Proteome of the plaque-free left carotid artery in hypercholesterolaemic ApoE-deficient mice after tandem stenosis surgery

ApoE-deficient mice on a C57BL/6J background were fed a high-fat diet and given tandem stenosis surgery on the right carotid artery, which produces unstable, rupture-prone plaques at that site. The left carotid artery is not ligated and stays free of plaque despite high blood cholesterol, so it serves as a healthy vessel reference. After PBS perfusion, left carotid segments were dissected and pooled across animals, then analysed by label-free mass spectrometry.

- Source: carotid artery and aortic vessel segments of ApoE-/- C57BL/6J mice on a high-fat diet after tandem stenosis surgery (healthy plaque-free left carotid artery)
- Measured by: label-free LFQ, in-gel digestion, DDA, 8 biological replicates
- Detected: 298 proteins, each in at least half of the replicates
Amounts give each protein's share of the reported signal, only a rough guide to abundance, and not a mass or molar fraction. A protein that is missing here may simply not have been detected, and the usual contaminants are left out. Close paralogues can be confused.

- Acta2/Actg2 – Actin, aortic smooth muscle [P62737] — 150000 ppm
- Alb – Albumin [P07724] — 96000 ppm
- Hbb-bs – Beta-globin [A8DUK4] — 74000 ppm
- Flna – Filamin-A [Q8BTM8] — 41000 ppm
- Hba – Hemoglobin subunit alpha [P01942] — 38000 ppm
- Myh11 – Myosin-11 [A0A2R8VHF9] — 35000 ppm
- Col6a3 – Collagen, type VI, alpha 3 [E9PWQ3] — 28000 ppm
- Vim – Vimentin [P20152] — 26000 ppm
- Actg1/Actb – Actin, cytoplasmic 2 [P63260] — 23000 ppm
- Dcn – Decorin [P28654] — 21000 ppm
- H4c1 – Histone H4 [P62806] — 16000 ppm
- H2bc4/H2bc18/H2bc9/… – Histone H2B type 1-C/E/G [Q6ZWY9] — 14000 ppm
- Vcl – Vinculin [Q64727] — 12000 ppm
- Col6a1 – Collagen alpha-1(VI) chain [Q04857] — 12000 ppm
- Gapdh – Glyceraldehyde-3-phosphate dehydrogenase [P16858] — 12000 ppm
- Lum – Lumican [P51885] — 12000 ppm
- Tagln – Transgelin [P37804] — 11000 ppm
- H2ac20/Hist2h2aa1 – Histone H2A type 2-C [Q64523] — 11000 ppm
- Col6a2 – Collagen alpha-2(VI) chain [Q02788] — 9500 ppm
- Prelp – Prolargin [Q9JK53] — 8600 ppm
- Tf – Serotransferrin [Q921I1] — 8300 ppm
- H3-3a/H3c2/H3c1/… – Histone H3.3 [P84244] — 7500 ppm
- Fbln5 – Fibulin-5 [Q9WVH9] — 7500 ppm
- Lmna – Prelamin-A/C [P48678] — 7300 ppm
- Hspa8 – Heat shock cognate 71 kDa protein [P63017] — 7300 ppm
- Gstm1 – Glutathione S-transferase Mu 1 [P10649] — 6900 ppm
- Tagln2 – Transgelin-2 [Q9WVA4] — 6600 ppm
- Actn1 – Alpha-actinin-1 [Q7TPR4] — 5900 ppm
- Tuba1a/Tuba3a – Tubulin alpha-1A chain [P68369] — 5800 ppm
- Myl6 – Myosin light polypeptide 6 [Q60605] — 5400 ppm
- Anxa2 – Annexin A2 [P07356] — 5400 ppm
- Aoc3 – Amine oxidase [copper-containing] 3 [O70423] — 5300 ppm
- Atp5f1b – ATP synthase F(1) complex catalytic subunit beta, mitochondrial [P56480] — 5200 ppm
- Tubb5 – Tubulin beta-5 chain [P99024] — 5000 ppm
- Ogn – Mimecan [Q62000] — 4700 ppm
- Aldoa – Fructose-bisphosphate aldolase A [P05064] — 4700 ppm
- Slc25a4 – ADP/ATP translocase 1 [P48962] — 4600 ppm
- Aspn – Asporin [Q99MQ4] — 4600 ppm
- Postn – Periostin [Q62009] — 4500 ppm
- Mfap4 – Microfibril-associated glycoprotein 4 [Q9D1H9] — 4400 ppm
- Bgn – Biglycan [P28653] — 4400 ppm
- Tln1 – Talin-1 [P26039] — 4300 ppm
- Pkm – Pyruvate kinase PKM [P52480] — 4100 ppm
- Ehd2 – EH domain-containing protein 2 [Q8BH64] — 4100 ppm
- Eef1a1 – Elongation factor 1-alpha 1 [P10126] — 4000 ppm
- Eno1 – Alpha-enolase [P17182] — 3800 ppm
- Atp5f1a – ATP synthase F(1) complex subunit alpha, mitochondrial [Q03265] — 3800 ppm
- Pzp – Pregnancy zone protein [Q61838] — 3300 ppm
- Mfge8 – Lactadherin [P21956] — 3300 ppm
- Lgals1 – Galectin-1 [P16045] — 3200 ppm
- Serpina1c/Serpina1a – Alpha-1-antitrypsin 1-3 [Q00896] — 3100 ppm
- Aco2 – Aconitate hydratase, mitochondrial [Q99KI0] — 3000 ppm
- Aldh2 – Aldehyde dehydrogenase, mitochondrial [P47738] — 2700 ppm
- Mdh2 – Malate dehydrogenase, mitochondrial [P08249] — 2700 ppm
- Pgm5 – Phosphoglucomutase-like protein 5 [Q8BZF8] — 2600 ppm
- Gsn – Gelsolin [P13020] — 2600 ppm
- Anxa5 – Annexin A5 [P48036] — 2600 ppm
- Ldha – L-lactate dehydrogenase A chain [P06151] — 2500 ppm
- Myh1 – Myosin-1 [Q5SX40] — 2400 ppm
- Tkt – Transketolase [P40142] — 2400 ppm
- Dstn – Destrin [Q9R0P5] — 2400 ppm
- Fhl1 – Four and a half LIM domains protein 1 [P97447] — 2400 ppm
- Hpx – Hemopexin [Q91X72] — 2300 ppm
- Fabp4 – Fatty acid-binding protein, adipocyte [P04117] — 2300 ppm
- Ppia – Peptidyl-prolyl cis-trans isomerase A [P17742] — 2200 ppm
- Tpi1 – Triosephosphate isomerase [P17751] — 2200 ppm
- Hsp90ab1 – Heat shock protein HSP 90-beta [P11499] — 2200 ppm
- Msn – Moesin [P26041] — 2100 ppm
- Cltc – Clathrin heavy chain 1 [Q68FD5] — 2100 ppm
- Fmo2 – Dimethylaniline monooxygenase [N-oxide-forming] 2 [Q8K2I3] — 2100 ppm
- Ighg2b – Immunoglobulin heavy constant gamma 2B [P01867] — 2100 ppm
- Dpt – Dermatopontin [Q9QZZ6] — 2100 ppm
- Col18a1 – Collagen alpha-1(XVIII) chain [P39061] — 2000 ppm
- Ca3 – Carbonic anhydrase 3 [P16015] — 2000 ppm
- Cs – Citrate synthase, mitochondrial [Q9CZU6] — 2000 ppm
- Pfn1 – Profilin-1 [P62962] — 2000 ppm
- Serpina3k – Serine protease inhibitor A3K [P07759] — 1900 ppm
- Mylk – Myosin light chain kinase, smooth muscle [Q6PDN3] — 1900 ppm
- Tgm2 – Protein-glutamine gamma-glutamyltransferase 2 [P21981] — 1800 ppm
- Pdia3 – Protein disulfide-isomerase A3 [P27773] — 1800 ppm
- Anxa6 – Annexin A6 [P14824] — 1800 ppm
- Ywhaz – 14-3-3 protein zeta/delta [P63101] — 1700 ppm
- Itga8 – Integrin alpha-8 [A2ARA8] — 1700 ppm
- Ckm – Creatine kinase M-type [P07310] — 1600 ppm
- Ighm – Immunoglobulin heavy constant mu [A0A075B5P6] — 1600 ppm
- Myl9 – Myosin regulatory light polypeptide 9 [Q9CQ19] — 1600 ppm
- Fn1 – Fibronectin [P11276] — 1600 ppm
- Uqcrc2 – Cytochrome b-c1 complex subunit 2, mitochondrial [Q9DB77] — 1600 ppm
- Sod3 – Extracellular superoxide dismutase [Cu-Zn] [O09164] — 1500 ppm
- Hadhb – Trifunctional enzyme subunit beta, mitochondrial [Q99JY0] — 1500 ppm
- Gstp1/Gstp2 – Glutathione S-transferase P 1 [P19157] — 1400 ppm
- Fasn – Fatty acid synthase [P19096] — 1400 ppm
- Cnn1 – Calponin-1 [Q08091] — 1400 ppm
- Gpi – Glucose-6-phosphate isomerase [P06745] — 1400 ppm
- Prdx1 – Peroxiredoxin-1 [P35700] — 1400 ppm
- Csrp1 – Cysteine and glycine-rich protein 1 [P97315] — 1400 ppm
- Hadha – Trifunctional enzyme subunit alpha, mitochondrial [Q8BMS1] — 1400 ppm
- Wdr1 – WD repeat-containing protein 1 [O88342] — 1400 ppm
- Anxa1 – Annexin A1 [P10107] — 1300 ppm
- Hspg2 – Basement membrane-specific heparan sulfate proteoglycan core protein [Q05793] — 1300 ppm
- Cav1 – Caveolin-1 [P49817] — 1300 ppm
- Cyb5r3 – NADH-cytochrome b5 reductase 3 [Q9DCN2] — 1300 ppm
- Itgb1 – Integrin beta-1 [P09055] — 1200 ppm
- Tubb4b/Tubb4a – Tubulin beta-4B chain [P68372] — 1200 ppm
- Hspa5 – Endoplasmic reticulum chaperone BiP [P20029] — 1200 ppm
- Uba52/Rps27a/Ubb/… – Ubiquitin-ribosomal protein eL40 fusion protein [P62984] — 1100 ppm
- Nme2/Nme1 – Nucleoside diphosphate kinase B [Q01768] — 1100 ppm
- Acaa2 – 3-ketoacyl-CoA thiolase, mitochondrial [Q8BWT1] — 1100 ppm
- Vdac1 – Non-selective voltage-gated ion channel VDAC1 [Q60932] — 1100 ppm
- Mdh1 – Malate dehydrogenase, cytoplasmic [P14152] — 1100 ppm
- Slc25a3 – Solute carrier family 25 member 3 [Q8VEM8] — 1100 ppm
- Hsp90b1 – Endoplasmin [P08113] — 1100 ppm
- Tns1 – Tensin-1 [E9Q0S6] — 1100 ppm
- Ucp1 – Mitochondrial brown fat uncoupling protein 1 [P12242] — 1000 ppm
- Gpd1 – Glycerol-3-phosphate dehydrogenase [NAD(+)], cytoplasmic [P13707] — 1000 ppm
- Slc25a5 – ADP/ATP translocase 2 [P51881] — 990 ppm
- Eef2 – Elongation factor 2 [P58252] — 990 ppm
- Cbr2 – Carbonyl reductase [NADPH] 2 [P08074] — 990 ppm
- Hspb1 – Heat shock protein beta-1 [P14602] — 990 ppm
- Got2 – Aspartate aminotransferase, mitochondrial [P05202] — 980 ppm
- Vdac2 – Non-selective voltage-gated ion channel VDAC2 [Q60930] — 940 ppm
- Ckb – Creatine kinase B-type [Q04447] — 930 ppm
- Dpysl2 – Dihydropyrimidinase-related protein 2 [O08553] — 930 ppm
- Pgk1 – Phosphoglycerate kinase 1 [P09411] — 860 ppm
- Ptgis – Prostacyclin synthase [O35074] — 850 ppm
- Prdx2 – Peroxiredoxin-2 [Q61171] — 840 ppm
- Acat1 – Acetyl-CoA acetyltransferase, mitochondrial [Q8QZT1] — 800 ppm
- Serpina1d – Alpha-1-antitrypsin 1-4 [Q00897] — 790 ppm
- Apoa4 – Apolipoprotein A-IV [P06728] — 790 ppm
- Calr – Calreticulin [P14211] — 780 ppm
- Hspa1a/Hspa1b – Heat shock 70 kDa protein 1A [Q61696] — 770 ppm
- Cavin1 – Caveolae-associated protein 1 [O54724] — 770 ppm
- Ltbp4 – Latent-transforming growth factor beta-binding protein 4 [Q8K4G1] — 760 ppm
- Arpc4 – Actin-related protein 2/3 complex subunit 4 [P59999] — 760 ppm
- Cavin3 – Caveolae-associated protein 3 [Q91VJ2] — 740 ppm
- Myo1c – Unconventional myosin-Ic [Q9WTI7] — 740 ppm
- Lmod1 – Leiomodin-1 [Q8BVA4] — 720 ppm
- Akr1b1 – Aldo-keto reductase family 1 member B1 [P45376] — 700 ppm
- Gnb2 – Guanine nucleotide-binding protein G(I)/G(S)/G(T) subunit beta-2 [P62880] — 690 ppm
- Acadvl – Very long-chain specific acyl-CoA dehydrogenase, mitochondrial [P50544] — 680 ppm
- Acadl – Long-chain specific acyl-CoA dehydrogenase, mitochondrial [P51174] — 650 ppm
- Actn4 – Alpha-actinin-4 [P57780] — 650 ppm
- Acadm – Medium-chain specific acyl-CoA dehydrogenase, mitochondrial [P45952] — 650 ppm
- Eif4a1 – Eukaryotic initiation factor 4A-I [P60843] — 640 ppm
- Decr1 – 2,4-dienoyl-CoA reductase [(3E)-enoyl-CoA-producing], mitochondrial [Q9CQ62] — 630 ppm
- Dpysl3 – Dihydropyrimidinase-related protein 3 [Q62188] — 620 ppm
- Tpm1 – Tropomyosin alpha-1 chain [P58771] — 620 ppm
- Pgam1 – Phosphoglycerate mutase 1 [Q9DBJ1] — 610 ppm
- Mug1 – Murinoglobulin-1 [P28665] — 610 ppm
- Capza2 – F-actin-capping protein subunit alpha-2 [P47754] — 600 ppm
- Gpx3 – Glutathione peroxidase 3 [P46412] — 600 ppm
- Col1a2 – Collagen alpha-2(I) chain [Q01149] — 600 ppm
- Ca2 – Carbonic anhydrase 2 [P00920] — 590 ppm
- Acsl1 – Long-chain-fatty-acid--CoA ligase 1 [P41216] — 580 ppm
- Smtn – Smoothelin [Q921U8] — 580 ppm
- Pls3 – Plastin-3 [Q99K51] — 580 ppm
- Serpinh1 – Serpin H1 [P19324] — 570 ppm
- Oxct1 – Succinyl-CoA:3-ketoacid coenzyme A transferase 1, mitochondrial [Q9D0K2] — 550 ppm
- Pygm – Glycogen phosphorylase, muscle form [Q9WUB3] — 540 ppm
- Loxl1 – Lysyl oxidase homolog 1 [P97873] — 540 ppm
- Fermt2 – Fermitin family homolog 2 [Q8CIB5] — 530 ppm
- Myl1 – Myosin light chain 1/3, skeletal muscle isoform [P05977] — 530 ppm
- Entpd2 – Ectonucleoside triphosphate diphosphohydrolase 2 [O55026] — 530 ppm
- Adipoq – Adiponectin [Q60994] — 530 ppm
- Rpsa – Small ribosomal subunit protein uS2 [P14206] — 520 ppm
- Ogdh – 2-oxoglutarate dehydrogenase complex component E1 [Q60597] — 510 ppm
- Tinagl1 – Tubulointerstitial nephritis antigen-like [Q99JR5] — 510 ppm
- Ephx1 – Epoxide hydrolase 1 [Q9D379] — 510 ppm
- Gdi2 – Rab GDP dissociation inhibitor beta [Q61598] — 500 ppm
- Etfb – Electron transfer flavoprotein subunit beta [Q9DCW4] — 500 ppm
- Uqcrc1 – Cytochrome b-c1 complex subunit 1, mitochondrial [Q9CZ13] — 500 ppm
- Arhgdia – Rho GDP-dissociation inhibitor 1 [Q99PT1] — 490 ppm
- Serpina1b – Alpha-1-antitrypsin 1-2 [P22599] — 490 ppm
- Aebp1 – Adipocyte enhancer-binding protein 1 [Q640N1] — 490 ppm
- Coro1c – Coronin-1C [Q9WUM4] — 480 ppm
- Atp5po – ATP synthase peripheral stalk subunit OSCP, mitochondrial [Q9DB20] — 480 ppm
- Ighg2c – Ig gamma-2A chain C region secreted form [P01864] — 480 ppm
- Sod1 – Superoxide dismutase [Cu-Zn] [P08228] — 470 ppm
- Mpz – Myelin protein P0 [P27573] — 460 ppm
- Idh3a – Isocitrate dehydrogenase [NAD] subunit alpha, mitochondrial [Q9D6R2] — 450 ppm
- Col1a1 – Collagen alpha-1(I) chain [P11087] — 450 ppm
- Rsu1 – Ras suppressor protein 1 [Q01730] — 450 ppm
- Cfl1 – Cofilin-1 [P18760] — 450 ppm
- Atp2a1 – Sarcoplasmic/endoplasmic reticulum calcium ATPase 1 [Q8R429] — 440 ppm
- Cyc1 – Cytochrome c1, heme protein, mitochondrial [Q9D0M3] — 440 ppm
- Cap1 – Adenylyl cyclase-associated protein 1 [P40124] — 430 ppm
- Serpina1e – Alpha-1-antitrypsin 1-5 [Q00898] — 430 ppm
- Lamb2 – Laminin subunit beta-2 [Q61292] — 420 ppm
- Hadh – Hydroxyacyl-coenzyme A dehydrogenase, mitochondrial [Q61425] — 420 ppm
- Rap1b/Rap1a – Ras-related protein Rap-1b [Q99JI6] — 420 ppm
- Gpx1 – Glutathione peroxidase 1 [P11352] — 420 ppm
- Mcpt4 – Mast cell protease 4 [P21812] — 420 ppm
- Dld – Dihydrolipoyl dehydrogenase, mitochondrial [O08749] — 410 ppm
- Csrp2 – Cysteine and glycine-rich protein 2 [P97314] — 410 ppm
- Dlat – Dihydrolipoyllysine-residue acetyltransferase component of pyruvate dehydrogenase complex, mitochondrial [Q8BMF4] — 400 ppm
- Anxa4 – Annexin A4 [P97429] — 390 ppm
- Pvalb – Parvalbumin alpha [P32848] — 390 ppm
- Rac1/Rac3 – Ras-related C3 botulinum toxin substrate 1 [P63001] — 390 ppm
- Etfa – Electron transfer flavoprotein subunit alpha, mitochondrial [Q99LC5] — 380 ppm
- Cdh13 – Cadherin-13 [Q9WTR5] — 380 ppm
- Pdha1 – Pyruvate dehydrogenase E1 component subunit alpha, somatic form, mitochondrial [P35486] — 380 ppm
- Cox4i1 – Cytochrome c oxidase subunit 4 isoform 1, mitochondrial [P19783] — 370 ppm
- Echs1 – Enoyl-CoA hydratase, mitochondrial [Q8BH95] — 370 ppm
- Hspa9 – Stress-70 protein, mitochondrial [P38647] — 360 ppm
- Idh2 – Isocitrate dehydrogenase [NADP], mitochondrial [P54071] — 350 ppm
- Serpinc1 – Antithrombin-III [P32261] — 340 ppm
- Ldhb – L-lactate dehydrogenase B chain [P16125] — 340 ppm
- Vdac3 – Non-selective voltage-gated ion channel VDAC3 [Q60931] — 340 ppm
- Hspd1 – 60 kDa heat shock protein, mitochondrial [P63038] — 330 ppm
- Phb2 – Prohibitin-2 [O35129] — 330 ppm
- Ighg1 – Ig gamma-1 chain C region secreted form [P01868] — 330 ppm
- Pc – Pyruvate carboxylase, mitochondrial [Q05920] — 330 ppm
- Rpn1 – Dolichyl-diphosphooligosaccharide--protein glycosyltransferase subunit 1 [Q91YQ5] — 320 ppm
- Esyt1 – Extended synaptotagmin-1 [Q3U7R1] — 310 ppm
- Capg – Macrophage-capping protein [P24452] — 310 ppm
- Sfxn3 – Sideroflexin-3 [Q91V61] — 310 ppm
- Ndufs1 – NADH-ubiquinone oxidoreductase 75 kDa subunit, mitochondrial [Q91VD9] — 310 ppm
- Vcp – Transitional endoplasmic reticulum ATPase [Q01853] — 290 ppm
- Lpp – Lipoma-preferred partner homolog [Q8BFW7] — 290 ppm
- Selenbp1/Selenbp2 – Methanethiol oxidase [P17563] — 290 ppm
- Ace – Angiotensin-converting enzyme [P09470] — 290 ppm
- Sdha – Succinate dehydrogenase [ubiquinone] flavoprotein subunit, mitochondrial [Q8K2B3] — 290 ppm
- Bcam – Basal cell adhesion molecule [Q9R069] — 280 ppm
- Lmcd1 – LIM and cysteine-rich domains protein 1 [Q8VEE1] — 280 ppm
- Rpn2 – Dolichyl-diphosphooligosaccharide--protein glycosyltransferase subunit 2 [Q9DBG6] — 270 ppm
- Cp – Ceruloplasmin [Q61147] — 270 ppm
- Glud1 – Glutamate dehydrogenase 1, mitochondrial [P26443] — 260 ppm
- Gstm2 – Glutathione S-transferase Mu 2 [P15626] — 260 ppm
- Idh1 – Isocitrate dehydrogenase [NADP] cytoplasmic [O88844] — 260 ppm
- Slmap – Sarcolemmal membrane-associated protein [Q3URD3] — 260 ppm
- Sucla2 – Succinate--CoA ligase [ADP-forming] subunit beta, mitochondrial [Q9Z2I9] — 260 ppm
- Ppp1cb – Serine/threonine-protein phosphatase PP1-beta catalytic subunit [P62141] — 250 ppm
- Sh3bgrl – Adapter Sh3bgrl [Q9JJU8] — 250 ppm
- Atp5mf – ATP synthase F(0) complex subunit f, mitochondrial [P56135] — 250 ppm
- Sptan1 – Spectrin alpha chain, non-erythrocytic 1 [P16546] — 240 ppm
- Myh9 – Myosin-9 [Q8VDD5] — 240 ppm
- Serpine2 – Glia-derived nexin [Q07235] — 240 ppm
- Rps18 – Small ribosomal subunit protein uS13 [P62270] — 240 ppm
- Park7 – Parkinson disease protein 7 homolog [Q99LX0] — 240 ppm
- Mtco2 – Cytochrome c oxidase subunit 2 [P00405] — 230 ppm
- Ywhae – 14-3-3 protein epsilon [P62259] — 230 ppm
- Igfbp7 – Insulin-like growth factor-binding protein 7 [Q61581] — 230 ppm
- C3 – Complement C3 [P01027] — 220 ppm
- Rps16 – Small ribosomal subunit protein uS9 [P14131] — 220 ppm
- Eef1g – Elongation factor 1-gamma [Q9D8N0] — 220 ppm
- Anxa3 – Annexin A3 [O35639] — 220 ppm
- Pdhb – Pyruvate dehydrogenase E1 component subunit beta, mitochondrial [Q9D051] — 210 ppm
- Ddost – Dolichyl-diphosphooligosaccharide--protein glycosyltransferase 48 kDa subunit [O54734] — 210 ppm
- Rras – Ras-related protein R-Ras [P10833] — 210 ppm
- Tubb2a/Tubb2b – Tubulin beta-2A chain [Q7TMM9] — 200 ppm
- Gnai2 – Guanine nucleotide-binding protein G(i) subunit alpha-2 [P08752] — 200 ppm
- Dlst – Dihydrolipoyllysine-residue succinyltransferase component of 2-oxoglutarate dehydrogenase complex, mitochondrial [Q9D2G2] — 190 ppm
- Pgm1 – Phosphoglucomutase-1 [Q9D0F9] — 190 ppm
- Ces1d – Carboxylesterase 1D [Q8VCT4] — 190 ppm
- Ftl1 – Ferritin light chain 1 [P29391] — 190 ppm
- Me1 – NADP-dependent malic enzyme [P06801] — 190 ppm
- Fga – Fibrinogen alpha chain [E9PV24] — 180 ppm
- P4hb – Protein disulfide-isomerase [P09103] — 180 ppm
- Taldo1 – Transaldolase [Q93092] — 170 ppm
- Ppib – Peptidyl-prolyl cis-trans isomerase B [P24369] — 170 ppm
- Macroh2a1 – Core histone macro-H2A.1 [Q9QZQ8] — 170 ppm
- Pgd – 6-phosphogluconate dehydrogenase, decarboxylating [Q9DCD0] — 170 ppm
- Parva – Alpha-parvin [Q9EPC1] — 170 ppm
- Fgb – Fibrinogen beta chain [Q8K0E8] — 160 ppm
- Cct8 – T-complex protein 1 subunit theta [P42932] — 160 ppm
- Pdia6 – Protein disulfide-isomerase A6 [Q922R8] — 160 ppm
- Ehd4 – EH domain-containing protein 4 [Q9EQP2] — 160 ppm
- Eno3 – Beta-enolase [P21550] — 160 ppm
- Tgfb1i1 – Transforming growth factor beta-1-induced transcript 1 protein [Q62219] — 150 ppm
- Ywhab – 14-3-3 protein beta/alpha [Q9CQV8] — 150 ppm
- Dpep1 – Dipeptidase 1 [P31428] — 150 ppm
- Ces1c – Carboxylesterase 1C [P23953] — 150 ppm
- Kng1 – Kininogen-1 [O08677] — 150 ppm
- Cstb – Cystatin-B [Q62426] — 140 ppm
- Niban1 – Protein Niban 1 [Q3UW53] — 140 ppm
- Clic4 – Chloride intracellular channel protein 4 [Q9QYB1] — 140 ppm
- Hp – Haptoglobin [Q61646] — 130 ppm
- Rpl4 – Large ribosomal subunit protein uL4 [Q9D8E6] — 130 ppm
- Rpl8 – Large ribosomal subunit protein uL2 [P62918] — 120 ppm
- Spr – Sepiapterin reductase [Q64105] — 120 ppm
- Mup18/Mup11/Mup6 – Major urinary protein 18 [A2BIM8] — 120 ppm
- Aldh6a1 – Methylmalonate-semialdehyde/malonate-semialdehyde dehydrogenase [acylating], mitochondrial [Q9EQ20] — 120 ppm
- Uba1 – Ubiquitin-like modifier-activating enzyme 1 [Q02053] — 120 ppm
- Ndufa4 – Cytochrome c oxidase subunit NDUFA4 [Q62425] — 110 ppm
- Cpa3 – Mast cell carboxypeptidase A [P15089] — 110 ppm
- Cpne3 – Copine-3 [Q8BT60] — 110 ppm
- Vat1 – Synaptic vesicle membrane protein VAT-1 homolog [Q62465] — 110 ppm
- Pnp – Purine nucleoside phosphorylase [P23492] — 110 ppm
- Myh10 – Myosin-10 [Q61879] — 100 ppm
- Rps25 – Small ribosomal subunit protein eS25 [P62852] — 100 ppm
- Oat – Ornithine aminotransferase, mitochondrial [P29758] — 100 ppm
- Capn2 – Calpain-2 catalytic subunit [O08529] — 100 ppm
- Rps7 – Small ribosomal subunit protein eS7 [P62082] — 92 ppm
- Psma2 – Proteasome subunit alpha type-2 [P49722] — 80 ppm
- Hspa4 – Heat shock 70 kDa protein 4 [Q61316] — 75 ppm
- Rpl14 – Large ribosomal subunit protein eL14 [Q9CR57] — 71 ppm
- Ndufa9 – NADH dehydrogenase [ubiquinone] 1 alpha subcomplex subunit 9, mitochondrial [Q9DC69] — 70 ppm
- Hsd17b10 – 3-hydroxyacyl-CoA dehydrogenase type-2 [O08756] — 67 ppm

Smooth muscle contractile proteins lead the list, with aortic smooth muscle actin, myosin-11 and transgelin alongside filamin-A and vinculin, together with extracellular matrix components such as collagen VI chains, decorin, lumican and fibulin-5. Albumin and haemoglobin chains rank near the top even after perfusion, so some residual blood contributes to the profile.